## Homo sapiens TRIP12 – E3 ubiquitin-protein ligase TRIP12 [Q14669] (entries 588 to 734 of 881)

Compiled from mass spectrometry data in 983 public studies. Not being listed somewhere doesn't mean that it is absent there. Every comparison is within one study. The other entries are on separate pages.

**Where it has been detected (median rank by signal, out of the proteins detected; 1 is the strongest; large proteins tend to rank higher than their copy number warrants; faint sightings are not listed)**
iPSC-derived midbrain dopaminergic neurons — #4400 of 6800 (2 studies, 3900 to 5000)
2-cell embryo — #4300 of 6100 (1 study)
jejunal enterocytes — #4300 of 6200 (1 study)

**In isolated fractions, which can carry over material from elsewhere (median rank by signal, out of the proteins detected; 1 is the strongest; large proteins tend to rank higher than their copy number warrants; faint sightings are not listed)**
Huh7 cells, nucleus — #75 of 4200 (1 study)
RPE1 cells, chromatin — #200 of 4600 (1 study)
HEK293 cells, chromatin — #290 of 4500 (1 study)
fibroblasts, nucleus (Homo sapiens with Murine respirovirus) — #390 of 6600 (1 study)
HAP1 cells, nucleus — #240 of 2400 (1 study)
fibroblasts, nucleus — #410 of 6600 (1 study)
HEK293 cells, polysome fractions 11-20 — #330 of 2300 (1 study)
HCT116 cells, nucleus — #540 of 3100 (4 studies, 120 to 1000)
KBM-7 cells, chromatin — #570 of 3200 (1 study)
U2OS cells, chromatin — #620 of 3600 (2 studies)
REH cells, nucleus — #390 of 1400 (1 study)
AMO-1 cells, cell surface — #630 of 3400 (1 study)
RPE1 cells, DNA-protein cross-links — #520 of 2200 (1 study)
fibroblasts, cytosol — #940 of 6100 (1 study)
HEK293 cells, Sarkosyl-soluble fraction — #710 of 3300 (1 study)
SHEP21N cells, membranes — #730 of 3200 (1 study)
plasma cells, cell surface — #760 of 3500 (1 study)
HEK293F cells, nucleus — #980 of 5100 (1 study)
naive pluripotent stem cells, chromatin — #1000 of 5600 (1 study)
fibroblasts, cytosol (Homo sapiens with Murine respirovirus) — #1100 of 5900 (1 study)
iPSC-derived cardiac fibroblast matrix, decellularized extracellular matrix — #1100 of 5700 (1 study)
PNT2 cells, membranes — #780 of 3000 (1 study)
HEK293T cells, FUS droplets — #700 of 2400 (1 study)
fibroblasts, organelles (Homo sapiens with Murine respirovirus) — #1200 of 6700 (1 study)
HEK293T cells, extracellular vesicles — #940 of 4200 (1 study)
fibroblasts, organelles — #1200 of 6700 (1 study)
SU-DHL-5 cells, chromatin — #930 of 3400 (1 study)
BEAS-2B cells, nucleus — #970 of 3600 (1 study)
engineered vascular tissue, ECM-enriched extract (guanidine) — #1600 of 7800 (1 study)
BLaER1 cells, chromatin — #1300 of 4800 (1 study)
HEK293T cells, microsomes — #1500 of 6400 (1 study)
IMR-90 cells, insoluble fraction — #1700 of 7300 (1 study)
Huh7 cells, cytoplasm — #1700 of 5700 (1 study)
glioblastoma cells, mitochondria-associated membranes — #2000 of 7500 (1 study)

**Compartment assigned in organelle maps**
nucleus — U2OS cells, NCI-H1975 cells, NCI-H2009 cells, Flp-In 293 cells, CFBE41o- cells
high-density nucleosol, including ribosome — HCC827 cells, MCF7 cells, NCI-H322 cells, U251 cells

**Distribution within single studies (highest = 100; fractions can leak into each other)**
HCC38 cells 100, MDA-MB-157 cells 84, BT-20 cells 76, HCC1419 cells 64, down to HCC1143 cells 53
Caki-1 cells 100, A-498 cells 87, ACHN cells 79, ECRF24 cells 64, down to Caki-2 cells 36
SET-2 cells 100, THP-1 cells 93, OCI-AML3 cells 88, MM6 cells 85, down to Kasumi-1 cells 17
RPMI-7951 cells 100, SK-MEL-1 cells 86, SK-MEL-3 cells 64, G-361 cells 55, down to A375 cells 38
SU.86.86 cells 100, TT cells 53, KYSE-270 cells 42, COR-L24 cells 40
PNT2 cells membranes 100, SK-BR-3 cells membranes 64
fractions of trophectoderm stem cells: whole 100, extracellular vesicles 84, nanovesicles 30
PH5CH hepatocytes 100, Hep3B cells 85, HLF cells 84, SNU-387 cells 68, down to Huh7 cells 42
SK-MEL-2 cells 100, Jurkat cells 75, BLM cells 63, NCI-H2030 cells 57, down to K562 cells 22
PANC-1 cells 100, MIA PaCa-2 cells 88, AsPC-1 cells 66, Panc 10.05 cells 46, down to SW1990 cells 31
PH5CH cells 100, PH5CH-LTm cells 86, Hep3B cells 85, HLF cells 84, down to Huh7 cells 42
ES-2 cells 100, A2780 cells 99, KURAMOCHI cells 85, SK-OV-3 cells 63, down to OVSAHO cells 36
fractions of neural stem cells: nucleus 100, whole 25, cytosol 21

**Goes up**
human acute myeloid leukaemia cells; TGS1 knockdown vs control shRNA: 1.8-fold (n=3)
surgically resected breast tissue from patients with triple-negative breast cancer; triple-negative breast tumor vs matched adjacent non-tumor tissue: 2.1-fold (n=9)
human Caco-2 cells; TNFa-mix vs untreated: 1.6-fold (n=6)
brain microvessels isolated from post-mortem human cortex; development group (neonates and infants) vs children and adults: 1.9-fold (n=10)
colon tissue from colorectal cancer patients; colorectal cancer tumor vs adjacent normal tissue: 1.6-fold (n=45)
pan-cytokeratin-positive keratinocytes laser-microdissected from FFPE skin biopsies of people; toxic epidermal necrolysis vs healthy skin: 1.7-fold (n=5)
microdissected parenchymal regions of pancreas from pancreatic ductal adenocarcinoma patients; neoplastic parenchyma vs histologically healthy acinar parenchyma: 1.9-fold (n=9)
crude chromatin fraction of human HEK293 cells; heat shock vs control: 2.1-fold (n=3)
crude chromatin fraction of human HEK293 cells; heat shock followed by recovery vs control: 1.6-fold (n=3)
human HL-60 acute myeloid leukemia cells; venetoclax-azacitidine resistant subline vs parental: 1.8-fold (n=4)
human HT-29 colorectal adenocarcinoma cells; 50 µM mitragynine (24 h) vs DMSO vehicle: 1.5-fold (n=5)
laser-microdissected inner epidermis (excluding stratum corneum) of human skin biopsies; lesional psoriasis skin vs healthy control skin: 1.6-fold (n=8)
macrophages differentiated from human induced pluripotent stem cells; IFNγ plus LPS (48 h) vs untreated: 1.5-fold (n=3)
human Ff-I01 iPSCs differentiated into hepatocyte-like cells in 2D culture; day 4 of differentiation vs day 0 iPSCs: 1.4-fold (n=2)
human Ff-I01 iPSCs differentiated into hepatocyte-like cells in 2D culture; day 7 of differentiation vs day 0 iPSCs: 2.1-fold (n=3)
human Ff-I01 iPSCs differentiated into hepatocyte-like cells in 2D culture; day 9 of differentiation vs day 0 iPSCs: 1.6-fold (n=3)
human Ff-I01 iPSCs differentiated into hepatocyte-like cells in 2D culture; day 11 of differentiation vs day 0 iPSCs: 1.4-fold (n=3)
human Ff-I01 iPSCs differentiated into hepatocyte-like cells in 2D culture; day 13 of differentiation vs day 0 iPSCs: 1.5-fold (n=3)
liver tissue from patients with hepatocellular carcinoma; hepatocellular carcinoma tumor vs adjacent non-tumor tissue: 2.3-fold (n=124)
formalin-fixed paraffin-embedded liver tissue from patients with hepatocellular carcinoma; lymphocyte-rich hepatocellular carcinoma vs adjacent normal tissue: 2-fold (n=13)
immune cell-depleted cell pellets (tumor, hepatocyte and stromal cells) from liver tissue of patients with hepatocellular carcinoma; hepatocellular carcinoma tumor vs adjacent non-tumorous liver: 2.1-fold (n=29)
human MCF-7 breast cancer cells; FGF4 (24 h) vs control: 1.5-fold (n=3)
human MDA-MB-435 cells; CPYPP (10 µM, 24 h) vs untreated: 1.8-fold (n=2)
mitochondria isolated from COX4I1-knockout human MOLM-13 leukemia cells; wild-type COX4I1 cDNA vs empty vector: 1.4-fold (n=3)
human SH-SY5Y neuroblastoma cells; differentiated vs undifferentiated, wild type: 1.6-fold (n=3)
human U1 promonocytic cells latently infected with HIV-1; prostratin vs untreated: 1.5-fold (n=3)
human UM-Chor1 chordoma cells expressing Cas9; TBXT-inhibiting DARPin D4 vs control DARPin E3_5, both with non-targeting sgRNA: 1.6-fold (n=3)
human UM-Chor1 chordoma cells expressing Cas9; TBXT-inhibiting DARPin D4 vs control DARPin E3_5, both with IGFBP3 knockout: 1.5-fold (n=3)
human WaGa Merkel cell carcinoma cells; TA shRNA knockdown vs wild type (10 days): 1.6-fold (n=3)

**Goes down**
human 1BR3-hTERT immortalized fibroblasts; 6 Gy irradiation (48 h) vs untreated, in PBRM1 knockout cells: 1.4-fold (n=2)
human 22Rv1 prostate cancer cells vs human RWPE-1 benign prostate epithelial cells; 22Rv1 prostate cancer cells vs benign RWPE-1 cells, both in MEM: 2.1-fold (n=3)
human A375 melanoma cells; gemcitabine (20 nM, 24 h) vs untreated: 1.6-fold (n=3)
BRAF-inhibitor-resistant human A375R melanoma cells selected with PLX4032; CR-1-31-B (10 nM, 36 h) vs DMSO: 1.5-fold (n=4)
primary B cells isolated from human peripheral blood and cultured; EBV infection (7 days) vs uninfected: 1.3-fold (n=3)
colorectal carcinoma tissue vs colorectal adenoma tissue; colorectal cancer vs adenoma: 1.6-fold (n=30)
10-week cortical organoids differentiated from human induced pluripotent stem cells vs human induced pluripotent stem cells (UCLiOO017-A-1 line); cortical organoids (IDMA medium) vs undifferentiated iPSCs: 1.5-fold (n=3)
10-week cortical organoids differentiated from human induced pluripotent stem cells vs human induced pluripotent stem cells (UCLiOO017-A-1 line); cortical organoids (BrainPhys medium) vs undifferentiated iPSCs: 2.1-fold (n=3)
human CRL-1620 brain cancer cells; Plasmax vs DMEM culture medium: quantified only in DMEM (n=3)
normal human dermal fibroblasts cultured in vitro; conversion into adipocyte-like cells vs non-converted fibroblasts: 47-fold (n=6)
patient-derived GNS166 glioma stem cells cultured as adherent neural stem cell cultures; 5 µM FRB44 vs untreated: 1.6-fold (n=4)
patient-derived GNS166 glioma stem cells cultured as adherent neural stem cell cultures; 5 µM FRB56 vs untreated: 1.6-fold (n=4)
human HEK293 wild-type cells; hypoxia (1% O2, 1 week) vs normoxia (21% O2): 1.8-fold (n=3)
hepatic progenitor cells (day 9 of differentiation) derived from human embryonic stem cells; HNF4A DNA-binding domain deletion vs wild type, at day 9: 1.7-fold (n=4)
human hTERT RPE-1 retinal pigment epithelial cells; ionizing radiation-induced senescence vs proliferating cells: 1.9-fold (n=4)
human Huh7.5 hepatoma cells transduced with lentivirus; Zika virus infection vs mock, in empty-vector control cells: 3.3-fold (n=4)
human Huh7.5 hepatoma cells transduced with lentivirus; dengue virus 2 infection vs mock, in empty-vector control cells: 1.7-fold (n=5)
H9 human embryonic stem cells differentiating into induced neurons by NGN2 induction; day 2 vs day 0 of neuronal differentiation: 1.6-fold (n=2)
H9 human embryonic stem cells differentiating into induced neurons by NGN2 induction; day 4 vs day 0 of neuronal differentiation: 1.3-fold (n=2)
H9 human embryonic stem cells differentiating into induced neurons by NGN2 induction; day 6 vs day 0 of neuronal differentiation: 1.3-fold (n=2)
human iPSC-derived NGN2-induced glial-free excitatory neurons (igNeurons) differentiated from iPSCs; 9 days of differentiation vs undifferentiated iPSCs: 2.3-fold (n=3)
human iPSC-derived NGN2-induced glial-free excitatory neurons (igNeurons) differentiated from iPSCs; day 40 neurons vs undifferentiated iPSCs: 2.4-fold (n=3)
human iPSC-derived cells carrying doxycycline-inducible NGN2, cultured feeder-free; day 7 of neuronal induction vs undifferentiated iPSCs: 2.2-fold (n=3)
human iPSC-derived cells carrying doxycycline-inducible NGN2, cultured feeder-free; day 14 of neuronal induction vs undifferentiated iPSCs: 2.2-fold (n=3)
human KOLF2.1J iPSCs differentiated into neurons in culture; day 10 of neuronal differentiation vs undifferentiated iPSCs: 2.4-fold (n=5)
human KOLF2.1J iPSCs differentiated into neurons in culture; day 14 of neuronal differentiation vs undifferentiated iPSCs: 2.9-fold (n=5)
human KOLF2.1J iPSCs differentiated into neurons in culture; day 21 of neuronal differentiation vs undifferentiated iPSCs: 2.7-fold (n=5)
human KOLF2.1J iPSCs differentiated into neurons in culture; day 28 of neuronal differentiation vs undifferentiated iPSCs: 3.8-fold (n=5)
human NGN3-inducible iPSC-derived neurons (NGN3m line) differentiated in culture; day 3 vs day 0 of doxycycline-induced NGN3 differentiation: 1.7-fold (n=3)
lysosomes isolated by Lyso-IP from human K562 CRISPRi cells (total lysosomal extract); ATP6V1E1 knockdown vs non-targeting control: 1.5-fold (n=3)
fresh-frozen tumour tissue from patients with liver or bile duct cancers; hepatocellular carcinoma vs intrahepatic cholangiocarcinoma on normal liver: 5.9-fold (n=6)
human LNCaP prostate cancer cells vs human RWPE-1 benign prostate epithelial cells; LNCaP prostate cancer cells vs benign RWPE-1 cells, both in MEM: 2.2-fold (n=3)
human MDA-MB-231 breast cancer cells; palbociclib (7 days) vs DMSO, in serum-containing medium: 1.5-fold (n=2)
human MDA-MB-231 breast cancer cells; palbociclib (7 days) vs DMSO, serum-free medium for the last 24 h: 1.4-fold (n=3)
human PANC-1 pancreatic cancer cells; RMC-7977 (168 h) vs DMSO: 1.7-fold (n=3)
pancreatic cells differentiated in vitro from human embryonic stem cell line HUES8; day 59 duct-like organoids vs day 13 pancreatic progenitors: 1.5-fold (n=3)
human PaTu-8902 pancreatic cancer cells; 5 uM brequinar (7 days) vs DMSO: 1.6-fold (n=3)
human ReNcell neural stem cells differentiated into neurons; day 18 vs day 0 of neuronal induction, 2D culture: 1.4-fold (n=2)
human SH-SY5Y neuroblastoma cells; heterozygous USP7 knockout vs wild type, undifferentiated: 1.5-fold (n=3)
human SH-SY5Y neuroblastoma cells; FT671 vs DMSO, undifferentiated: 3-fold (n=3)
human WI-38 fibroblast cells; aging vs control: 1.6-fold

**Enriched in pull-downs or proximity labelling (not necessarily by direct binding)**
anti-GFP pull-downs from human 293 cells; GFP-USP11(C318S) pull-down vs GFP alone: quantified only in USP11 C318S (n=3)
anti-HA pull-downs from human A549 cells expressing HA-tagged viral proteins; HA-SARS-CoV ORF9b pull-down vs control pull-down: 3-fold (n=4)
streptavidin pull-downs of biotinylated proteins from human A549 cells expressing BRD9-TurboID vs streptavidin pull-downs of biotinylated proteins from human A549 cells expressing mCherry-TurboID; BRD9-TurboID vs mCherry-TurboID control: 2.7-fold (n=3)
PhastID proximity-labeling streptavidin pull-downs from human A549 cells; wild-type KRAS PhastID pull-down vs no-bait control: 9.2-fold (n=3)
PhastID proximity-labeling streptavidin pull-downs from human A549 cells; KRAS G12D PhastID pull-down vs no-bait control: 6.6-fold (n=3)
PhastID proximity-labeling streptavidin pull-downs from human A549 cells; KRAS G12V PhastID pull-down vs no-bait control: 7.9-fold (n=3)
immunoprecipitates from human chronic lymphocytic leukemia cells vs immunoprecipitates from human B-cell lysates; TCL1A antibody pull-down vs IgG isotype control: quantified only in CLL TCL1A IP (n=3)
streptavidin pull-downs of biotinylated proteins from human cells expressing TurboID constructs; TurboID-KCNK3 pull-down vs YFP or empty-vector control: 2.3-fold (n=4)
streptavidin pull-downs of biotinylated proteins from human HAP1 cells; TurboID-PARP7 pull-down vs parental cells without TurboID: 13-fold (n=3)
anti-DDX5 immunoprecipitates from human HCT116 cells; DDX5 IP vs IgG IP, mock-infected: quantified only in Mock DDX5 (n=2)
anti-DDX5 immunoprecipitates from human HCT116 cells; DDX5 IP vs IgG IP, SINV-infected: quantified only in SINV DDX5 (n=3)
anti-GFP pull-downs from human HCT116 cells; RPS3A-GFP pull-down vs untagged control: 2-fold (n=3)
anti-GFP pull-downs from human HCT116 cells; TSR1-GFP pull-down vs untagged control: 2.8-fold (n=3)
human HEK293T cells, nucleus proximity-labeling samples; BmTyr with Cu labeling vs untransfected: 4.8-fold (n=3)
Strep-Tactin pull-downs from human HEK293T whole cell extract; Strep-tagged ubiquitin pull-down vs empty beads: 11-fold (n=3)
streptavidin pull-downs from human HEK293T cells expressing TurboID, treated with biotin; TurboID-FOXQ1 pull-down vs TurboID alone: 3.9-fold (n=4)
human 293T cells expressing APEX2 alone or APEX2-tagged ER exit site components; APEX2-SEC12 vs APEX2 alone, in TECPR2 mutant cells: 5.2-fold (n=4)
human 293T cells expressing APEX2 alone or APEX2-tagged ER exit site components; APEX2-SEC13 vs APEX2 alone, in TECPR2 mutant cells: 14-fold (n=4)
human 293T cells expressing APEX2 alone or APEX2-tagged ER exit site components; APEX2-SEC16A vs APEX2 alone, in TECPR2 mutant cells: 3.3-fold (n=4)
human 293T cells expressing APEX2 alone or APEX2-tagged ER exit site components; APEX2-SEC23A vs APEX2 alone, in TECPR2 mutant cells: 3.2-fold (n=4); this study has 3 more such comparisons
streptavidin pull-downs from human HEK293T cells; miniTurbo-CSNK1G1 (30 min biotin) vs miniTurbo-V5 alone (60 min biotin): 7.5-fold (n=3)
streptavidin pull-downs from human 293T cells expressing TurboID; TurboID-FOXD1 pull-down vs TurboID alone: 3.2-fold (n=3)
streptavidin pull-downs from human 293T cells expressing TurboID; TurboID-FOXI1 pull-down vs TurboID alone: 4.1-fold (n=3)
streptavidin pull-downs from human 293T cells expressing TurboID; TurboID-FOXN4 pull-down vs TurboID alone: 8.1-fold (n=3)
BioID streptavidin pull-downs from human HEK293T cells; TRMT112-BirA* pull-down vs eGFP-BirA*: 4.2-fold (n=5)